DRG1 (Developmentally regulated GTP binding protein 1), Macaca fascicularis

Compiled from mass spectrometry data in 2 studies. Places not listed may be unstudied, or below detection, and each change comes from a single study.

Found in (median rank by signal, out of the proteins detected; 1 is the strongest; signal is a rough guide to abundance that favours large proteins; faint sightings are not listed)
liver; #2500 of 4300 (1 study)
spinal cord; #2900 of 5200 (1 study)
cerebral cortex; #3100 of 5300 (1 study)